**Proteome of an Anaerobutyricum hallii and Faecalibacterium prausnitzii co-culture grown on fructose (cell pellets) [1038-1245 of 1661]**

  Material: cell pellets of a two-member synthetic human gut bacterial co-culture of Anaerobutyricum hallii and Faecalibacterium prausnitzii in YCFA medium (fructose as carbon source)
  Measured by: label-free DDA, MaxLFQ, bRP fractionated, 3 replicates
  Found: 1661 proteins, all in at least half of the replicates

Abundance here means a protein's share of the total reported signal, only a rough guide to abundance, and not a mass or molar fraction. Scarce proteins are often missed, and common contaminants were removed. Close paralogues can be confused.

| Gene or accession | Description | Matched species | Share (ppm) |
| --- | --- | --- | --- |
| WP_082210781.1 | cell division ATP-binding protein FtsE | Faecalibacterium prausnitzii | 77 |
| WP_099357268.1 | hypothetical protein | Faecalibacterium prausnitzii | 77 |
| WP_096239088.1 | ABC transporter substrate-binding protein | Anaerobutyricum hallii | 77 |
| WP_005932819.1 | spermidine/putrescine ABC transporter substrate-binding protein | Faecalibacterium prausnitzii | 76 |
| WP_005934492.1 | glutamine synthetase | Faecalibacterium prausnitzii | 76 |
| WP_005934358.1 | TIGR03960 family B12-binding radical SAM protein | Faecalibacterium prausnitzii | 76 |
| WP_099357178.1 | ABC transporter ATP-binding protein | Faecalibacterium prausnitzii | 76 |
| WP_005931024.1 | M23 family metallopeptidase | Faecalibacterium prausnitzii | 76 |
| WP_005935600.1 | 4-(cytidine 5'-diphospho)-2-C-methyl-D-erythritol kinase | Faecalibacterium prausnitzii | 76 |
| WP_005935539.1 | methylenetetrahydrofolate--tRNA-(uracil(54)-C(5))-methyltransferase (FADH(2)-oxidizing) TrmFO | Faecalibacterium prausnitzii | 75 |
| WP_005931348.1 | ABC transporter ATP-binding protein | Faecalibacterium prausnitzii | 74 |
| WP_005934201.1 | DNA repair protein RecN | Faecalibacterium prausnitzii | 74 |
| WP_005934840.1 | hypothetical protein | Faecalibacterium prausnitzii | 74 |
| WP_005931030.1 | NAD(+) synthase | Faecalibacterium prausnitzii | 74 |
| WP_099357234.1 | tRNA (N(6)-L-threonylcarbamoyladenosine(37)-C(2))-methylthiotransferase MtaB | Faecalibacterium prausnitzii | 74 |
| WP_005929259.1 | heavy metal-binding domain-containing protein | Faecalibacterium prausnitzii | 73 |
| WP_035394634.1 | serine dehydratase subunit alpha family protein | Faecalibacterium prausnitzii | 73 |
| WP_005932972.1 | aminotransferase class I/II-fold pyridoxal phosphate-dependent enzyme | Faecalibacterium prausnitzii | 73 |
| WP_035394343.1 | 23S rRNA (uracil(1939)-C(5))-methyltransferase RlmD | Faecalibacterium prausnitzii | 73 |
| WP_005929471.1 | phosphoglycerate dehydrogenase | Faecalibacterium prausnitzii | 73 |
| WP_097771968.1 | NAD(+)/NADH kinase | Faecalibacterium prausnitzii | 72 |
| WP_005934961.1 | glycosyltransferase | Faecalibacterium prausnitzii | 72 |
| WP_005931767.1 | ABC transporter permease | Faecalibacterium prausnitzii | 72 |
| WP_035394516.1 | polysaccharide biosynthesis protein | Faecalibacterium prausnitzii | 72 |
| WP_005929314.1 | Bax inhibitor-1/YccA family protein | Faecalibacterium prausnitzii | 71 |
| WP_005934866.1 | Holliday junction branch migration DNA helicase RuvB | Faecalibacterium prausnitzii | 71 |
| WP_005932700.1 | 23S rRNA (adenine(2503)-C(2))-methyltransferase RlmN | Faecalibacterium prausnitzii | 71 |
| WP_082210776.1 | alpha/beta hydrolase | Faecalibacterium prausnitzii | 71 |
| WP_005932854.1 | GNAT family N-acetyltransferase | Faecalibacterium prausnitzii | 71 |
| WP_096241244.1 | UDP-galactopyranose mutase | Anaerobutyricum hallii | 71 |
| WP_005928686.1 | twin-arginine translocation signal domain-containing protein | Faecalibacterium prausnitzii | 71 |
| WP_035394230.1 | TetR family transcriptional regulator | Faecalibacterium prausnitzii | 71 |
| WP_096241435.1 | 6-phosphofructokinase |  | 71 |
| WP_035395021.1 | sugar kinase | Faecalibacterium prausnitzii | 71 |
| WP_005931522.1 | hypothetical protein | Faecalibacterium prausnitzii | 70 |
| WP_005929049.1 | 16S rRNA (cytidine(1402)-2'-O)-methyltransferase | Faecalibacterium prausnitzii | 70 |
| WP_096240410.1 | nucleotide exchange factor GrpE | Anaerobutyricum hallii | 70 |
| WP_096240959.1 | aminoacyl-histidine dipeptidase | Anaerobutyricum hallii | 70 |
| WP_035393680.1 | DNA polymerase I | Faecalibacterium prausnitzii | 70 |
| WP_005934810.1 | DNA-3-methyladenine glycosylase I | Faecalibacterium prausnitzii | 70 |
| WP_005933113.1 | topoisomerase IV | Faecalibacterium prausnitzii | 70 |
| WP_005929331.1 | flavin reductase family protein | Faecalibacterium prausnitzii | 69 |
| WP_035394927.1 | ATP-binding domain-containing protein | Faecalibacterium prausnitzii | 69 |
| WP_006856993.1 | 3-phosphoserine/phosphohydroxythreonine transaminase | Roseburia intestinalis | 69 |
| WP_005932777.1 | DUF4364 family protein | Faecalibacterium prausnitzii | 69 |
| WP_005929847.1 | BREX-1 system adenine-specific DNA-methyltransferase PglX | Faecalibacterium prausnitzii | 69 |
| CS2D02G322900.1 |  |  | 69 |
| WP_099357288.1 | CocE/NonD family hydrolase | Faecalibacterium prausnitzii | 68 |
| WP_005931641.1 | 6-phospho-beta-glucosidase | Faecalibacterium prausnitzii | 68 |
| WP_005936523.1 | Lrp/AsnC family transcriptional regulator | Faecalibacterium prausnitzii | 68 |
| WP_005930493.1 | hypothetical protein | Faecalibacterium prausnitzii | 68 |
| WP_096239445.1 | ACP S-malonyltransferase |  | 68 |
| WP_005933052.1 | TlpA family protein disulfide reductase | Faecalibacterium prausnitzii | 68 |
| WP_021906323.1 | tRNA (uridine(34)/cytosine(34)/5-carboxymethylaminomethyluridine(34)-2'-O)-methyltransferase TrmL |  | 68 |
| WP_005929060.1 | gamma carbonic anhydrase family protein | Faecalibacterium prausnitzii | 67 |
| WP_035394152.1 | Dabb family protein | Faecalibacterium prausnitzii | 67 |
| WP_096238977.1 | precorrin-4 C(11)-methyltransferase | Anaerobutyricum hallii | 67 |
| WP_005933129.1 | hypothetical protein | Faecalibacterium prausnitzii | 67 |
| WP_035394849.1 | glycosyl transferase | Faecalibacterium prausnitzii | 67 |
| WP_005932346.1 | septum formation inhibitor Maf | Faecalibacterium prausnitzii | 67 |
| WP_005929682.1 | hypothetical protein | Faecalibacterium prausnitzii | 66 |
| WP_021907924.1 | RnfABCDGE type electron transport complex subunit B |  | 66 |
| WP_005931366.1 | ABC transporter substrate-binding protein | Faecalibacterium prausnitzii | 66 |
| WP_096240715.1 | oxaloacetate decarboxylase subunit alpha | Anaerobutyricum hallii | 66 |
| WP_005929834.1 | GTP pyrophosphokinase family protein | Faecalibacterium prausnitzii | 66 |
| WP_096239873.1 | glutamine synthetase type III | Anaerobutyricum hallii | 66 |
| WP_021907393.1 | UDP-N-acetylglucosamine 1-carboxyvinyltransferase | Anaerobutyricum hallii | 65 |
| WP_096240523.1 | 23S rRNA (guanosine(2251)-2'-O)-methyltransferase RlmB | Anaerobutyricum hallii | 65 |
| WP_096239076.1 | 3-methyl-2-oxobutanoate hydroxymethyltransferase | Anaerobutyricum hallii | 64 |
| WP_096241404.1 | 50S ribosomal protein L9 | Anaerobutyricum hallii | 64 |
| WP_050762765.1 | helix-turn-helix transcriptional regulator | Faecalibacterium prausnitzii | 64 |
| WP_096241359.1 | hypothetical protein | Anaerobutyricum hallii | 64 |
| CS3B02G062900.1.cds1 |  |  | 64 |
| WP_005935290.1 | large conductance mechanosensitive channel protein MscL | Faecalibacterium prausnitzii | 64 |
| WP_005929346.1 | dihydroxy-acid dehydratase | Faecalibacterium prausnitzii | 64 |
| WP_099357220.1 | S1 RNA-binding domain-containing protein | Faecalibacterium prausnitzii | 64 |
| WP_099357336.1 | insulinase family protein | Faecalibacterium prausnitzii | 64 |
| WP_096241308.1 | isoleucine--tRNA ligase | Anaerobutyricum hallii | 63 |
| WP_005929344.1 | DUF4349 domain-containing protein | Faecalibacterium prausnitzii | 63 |
| WP_005932967.1 | carboxynorspermidine decarboxylase | Faecalibacterium prausnitzii | 63 |
| WP_005930182.1 | NADP-dependent isocitrate dehydrogenase | Faecalibacterium prausnitzii | 63 |
| WP_005935040.1 | carboxypeptidase M32 | Faecalibacterium prausnitzii | 63 |
| WP_005935340.1 | amino acid ABC transporter permease | Faecalibacterium prausnitzii | 63 |
| WP_096239215.1 | type I 3-dehydroquinate dehydratase | Anaerobutyricum hallii | 63 |
| WP_096239505.1 | xanthine phosphoribosyltransferase | Eubacteriaceae bacterium | 63 |
| WP_021906689.1 | phenylalanine--tRNA ligase subunit alpha |  | 63 |
| WP_005934415.1 | hypothetical protein | Faecalibacterium prausnitzii | 63 |
| WP_035393431.1 | glycosyltransferase | Faecalibacterium prausnitzii | 62 |
| WP_096241315.1 | hypoxanthine phosphoribosyltransferase | Anaerobutyricum hallii | 62 |
| WP_005935135.1 | ABC transporter ATP-binding protein | Faecalibacterium prausnitzii | 62 |
| WP_005933443.1 | coproporphyrinogen dehydrogenase HemZ | Faecalibacterium prausnitzii | 62 |
| WP_005922680.1 | hypothetical protein | Faecalibacterium prausnitzii | 62 |
| WP_005936477.1 | HlyC/CorC family transporter | Faecalibacterium prausnitzii | 62 |
| WP_005935348.1 | LacI family transcriptional regulator | Faecalibacterium prausnitzii | 62 |
| WP_005934386.1 | tRNA (N6-isopentenyl adenosine(37)-C2)-methylthiotransferase MiaB | Faecalibacterium prausnitzii | 62 |
| WP_005933392.1 | carbohydrate kinase family protein | Faecalibacterium prausnitzii | 61 |
| WP_005934245.1 | Gfo/Idh/MocA family oxidoreductase | Faecalibacterium prausnitzii | 61 |
| WP_005931155.1 | hypothetical protein | Faecalibacterium prausnitzii | 61 |
| WP_005934956.1 | acyl--CoA ligase | Faecalibacterium prausnitzii | 61 |
| WP_096238863.1 | glutamate--tRNA ligase | Anaerobutyricum hallii | 61 |
| WP_005930230.1 | serine hydrolase | Faecalibacterium prausnitzii | 61 |
| WP_021906139.1 | arginine--tRNA ligase | Anaerobutyricum hallii | 61 |
| CS6A02G076000.1.cds1 |  |  | 61 |
| WP_035394038.1 | Stp1/IreP family PP2C-type Ser/Thr phosphatase | Faecalibacterium prausnitzii | 60 |
| WP_005935569.1 | Holliday junction resolvase RuvX | Faecalibacterium prausnitzii | 60 |
| WP_005929282.1 | serine O-acetyltransferase | Faecalibacterium prausnitzii | 60 |
| WP_005929166.1 | tRNA uridine-5-carboxymethylaminomethyl(34) synthesis enzyme MnmG | Faecalibacterium prausnitzii | 60 |
| WP_096239855.1 | aspartate--tRNA ligase |  | 60 |
| WP_005933082.1 | ATP synthase F1 subunit gamma | Faecalibacterium prausnitzii | 60 |
| WP_099357271.1 | restriction endonuclease subunit S | Faecalibacterium prausnitzii | 60 |
| WP_096240949.1 | hypothetical protein | Anaerobutyricum hallii | 60 |
| WP_097771956.1 | NAD-dependent DNA ligase LigA | Faecalibacterium prausnitzii | 60 |
| WP_005933011.1 | Rpn family recombination-promoting nuclease/putative transposase | Faecalibacterium prausnitzii | 60 |
| WP_005929481.1 | glycerophosphodiester phosphodiesterase | Faecalibacterium prausnitzii | 60 |
| WP_035393471.1 | histidine phosphatase family protein | Faecalibacterium prausnitzii | 60 |
| WP_005932585.1 | AAA family ATPase | Faecalibacterium prausnitzii | 59 |
| WP_005931769.1 | ABC transporter permease | Faecalibacterium prausnitzii | 59 |
| WP_096240837.1 | aspartate--tRNA ligase |  | 58 |
| WP_096240951.1 | valine--tRNA ligase | Anaerobutyricum hallii | 58 |
| WP_005931898.1 | GTP 3',8-cyclase MoaA | Faecalibacterium prausnitzii | 58 |
| WP_096240733.1 | phosphoribosylamine--glycine ligase | Anaerobutyricum hallii | 58 |
| WP_099357219.1 | FAD:protein FMN transferase | Faecalibacterium prausnitzii | 58 |
| WP_005932167.1 | SPFH domain-containing protein | Faecalibacterium prausnitzii | 58 |
| WP_005936540.1 | bifunctional homocysteine S-methyltransferase/methylenetetrahydrofolate reductase | Faecalibacterium prausnitzii | 58 |
| WP_005930169.1 | transcription-repair coupling factor | Faecalibacterium prausnitzii | 58 |
| WP_021907586.1 | Asp23/Gls24 family envelope stress response protein |  | 58 |
| WP_035393349.1 | M15 family metallopeptidase | Faecalibacterium prausnitzii | 58 |
| WP_005932868.1 | ABC-F family ATP-binding cassette domain-containing protein | Faecalibacterium prausnitzii | 57 |
| WP_099357252.1 | exonuclease domain-containing protein | Faecalibacterium prausnitzii | 57 |
| WP_005934713.1 | putative ABC transporter permease | Faecalibacterium prausnitzii | 57 |
| WP_096238867.1 | formate--tetrahydrofolate ligase |  | 57 |
| WP_096240738.1 | dihydroorotate dehydrogenase |  | 57 |
| WP_005932296.1 | acyl carrier protein | Faecalibacterium prausnitzii | 57 |
| WP_099357202.1 | hydratase | Faecalibacterium prausnitzii | 57 |
| WP_005930949.1 | PAS domain-containing protein | Faecalibacterium prausnitzii | 57 |
| WP_005929984.1 | hypothetical protein | Faecalibacterium prausnitzii | 57 |
| WP_005934582.1 | alpha/beta fold hydrolase | Faecalibacterium prausnitzii | 56 |
| WP_005931199.1 | glutamate racemase | Faecalibacterium prausnitzii | 56 |
| WP_005929247.1 | type III pantothenate kinase | Faecalibacterium prausnitzii | 56 |
| WP_021908347.1 | riboflavin synthase | Anaerobutyricum hallii | 56 |
| WP_005936512.1 | CPBP family intramembrane metalloprotease | Faecalibacterium prausnitzii | 56 |
| WP_005932725.1 | glutamate-5-semialdehyde dehydrogenase | Faecalibacterium prausnitzii | 56 |
| WP_005932271.1 | D-2-hydroxyacid dehydrogenase | Faecalibacterium prausnitzii | 56 |
| WP_096238927.1 | sn-glycerol-1-phosphate dehydrogenase |  | 56 |
| WP_005931800.1 | tRNA (guanosine(37)-N1)-methyltransferase TrmD | Faecalibacterium prausnitzii | 56 |
| WP_005933373.1 | RluA family pseudouridine synthase | Faecalibacterium prausnitzii | 55 |
| WP_005933144.1 | ABC transporter ATP-binding protein | Faecalibacterium prausnitzii | 55 |
| WP_035393996.1 | 16S rRNA (adenine(1518)-N(6)/adenine(1519)-N(6))-dimethyltransferase RsmA | Faecalibacterium prausnitzii | 55 |
| WP_021907531.1 | S-ribosylhomocysteine lyase | Anaerobutyricum hallii | 55 |
| WP_035394632.1 | sodium-dependent transporter | Faecalibacterium prausnitzii | 55 |
| WP_005934643.1 | twin-arginine translocase TatA/TatE family subunit | Faecalibacterium prausnitzii | 55 |
| WP_096238873.1 | methionine--tRNA ligase | Anaerobutyricum hallii | 55 |
| WP_005929771.1 | hypothetical protein | Faecalibacterium prausnitzii | 55 |
| WP_096241507.1 | YidC/Oxa1 family membrane protein insertase | Anaerobutyricum hallii | 55 |
| WP_035394116.1 | tRNA (cytidine(34)-2'-O)-methyltransferase | Faecalibacterium prausnitzii | 54 |
| WP_099357214.1 | glycoside hydrolase family 13 protein | Faecalibacterium prausnitzii | 54 |
| WP_005932914.1 | competence/damage-inducible protein A | Faecalibacterium prausnitzii | 54 |
| WP_005932373.1 | DUF975 family protein | Faecalibacterium prausnitzii | 54 |
| WP_005931740.1 | Fic family protein | Faecalibacterium prausnitzii | 54 |
| WP_035393210.1 | acetylglutamate kinase | Faecalibacterium prausnitzii | 54 |
| WP_005929319.1 | ABC transporter ATP-binding protein | Faecalibacterium prausnitzii | 54 |
| WP_005932640.1 | sugar phosphate isomerase/epimerase | Faecalibacterium prausnitzii | 54 |
| WP_005934683.1 | helix-turn-helix domain-containing protein | Faecalibacterium prausnitzii | 54 |
| WP_021907228.1 | HPr family phosphocarrier protein |  | 54 |
| WP_005931157.1 | ArsC family transcriptional regulator | Faecalibacterium prausnitzii | 54 |
| WP_005930001.1 | hypothetical protein | Faecalibacterium prausnitzii | 54 |
| WP_021907677.1 | co-chaperone GroES |  | 54 |
| WP_096239187.1 | cobalamin biosynthesis protein CobW | Anaerobutyricum hallii | 54 |
| WP_005935137.1 | glycosyltransferase | Faecalibacterium prausnitzii | 53 |
| WP_005935684.1 | hypothetical protein | Faecalibacterium prausnitzii | 53 |
| WP_096241569.1 | threonine ammonia-lyase | Anaerobutyricum hallii | 53 |
| WP_005933837.1 | homoserine kinase | Faecalibacterium prausnitzii | 53 |
| WP_099357309.1 | ABC transporter ATP-binding protein | Faecalibacterium prausnitzii | 53 |
| WP_035394248.1 | LCP family protein | Faecalibacterium prausnitzii | 53 |
| WP_096240525.1 | cysteine--tRNA ligase | Anaerobutyricum hallii | 53 |
| WP_005928941.1 | toll/interleukin-1 receptor domain-containing protein | Faecalibacterium prausnitzii | 53 |
| WP_021907071.1 | cob(I)yrinic acid a,c-diamide adenosyltransferase |  | 53 |
| WP_096240406.1 | molecular chaperone DnaJ | Anaerobutyricum hallii | 52 |
| WP_096240232.1 | lactate utilization protein |  | 52 |
| WP_005928914.1 | branched-chain amino acid aminotransferase | Faecalibacterium prausnitzii | 52 |
| WP_005934943.1 | sugar ABC transporter permease | Faecalibacterium prausnitzii | 52 |
| WP_005931596.1 | recombination protein RecR | Faecalibacterium prausnitzii | 52 |
| WP_096239448.1 | acetyl-CoA carboxylase biotin carboxyl carrier protein | Anaerobutyricum hallii | 52 |
| WP_099357272.1 | HAMP domain-containing histidine kinase | Faecalibacterium prausnitzii | 51 |
| WP_005936402.1 | ABC transporter substrate-binding protein | Faecalibacterium prausnitzii | 51 |
| WP_005930473.1 | response regulator | Faecalibacterium prausnitzii | 51 |
| WP_096239338.1 | phosphoglucosamine mutase |  | 51 |
| WP_005932727.1 | glutamate 5-kinase | Faecalibacterium prausnitzii | 51 |
| WP_035394800.1 | BMP family ABC transporter substrate-binding protein | Faecalibacterium prausnitzii | 50 |
| WP_021907046.1 | ribitol-5-phosphate dehydrogenase |  | 50 |
| WP_005935549.1 | RNA methyltransferase | Faecalibacterium prausnitzii | 50 |
| WP_035394059.1 | selenide, water dikinase SelD | Faecalibacterium prausnitzii | 50 |
| WP_005933519.1 | LacI family transcriptional regulator | Faecalibacterium prausnitzii | 50 |
| WP_035393427.1 | acetyltransferase | Faecalibacterium prausnitzii | 50 |
| WP_005928946.1 | DEAD/DEAH box helicase family protein | Faecalibacterium prausnitzii | 50 |
| WP_096238844.1 | DNA gyrase subunit A | Anaerobutyricum hallii | 50 |
| WP_005929216.1 | hypothetical protein | Faecalibacterium prausnitzii | 50 |
| WP_005933418.1 | TIGR00159 family protein | Faecalibacterium prausnitzii | 50 |
| WP_096241365.1 | leucyl aminopeptidase | Anaerobutyricum hallii | 49 |
| WP_005928458.1 | hypothetical protein | Faecalibacterium prausnitzii | 49 |
| WP_005931087.1 | NAD-dependent epimerase/dehydratase family protein | Faecalibacterium prausnitzii | 49 |
| WP_005930185.1 | pyridoxal phosphate-dependent aminotransferase | Faecalibacterium prausnitzii | 49 |
| WP_005931105.1 | glycosyl transferase | Faecalibacterium prausnitzii | 48 |
| WP_005934926.1 | Nif3-like dinuclear metal center hexameric protein | Faecalibacterium prausnitzii | 48 |
| WP_005932223.1 | ABC transporter permease | Faecalibacterium prausnitzii | 48 |
| WP_005933432.1 | bifunctional (p)ppGpp synthetase/guanosine-3',5'-bis(diphosphate) 3'-pyrophosphohydrolase | Faecalibacterium prausnitzii | 48 |
| WP_005934478.1 | RNA methyltransferase | Faecalibacterium prausnitzii | 48 |
| WP_005928711.1 | phosphoenolpyruvate--protein phosphotransferase | Faecalibacterium prausnitzii | 48 |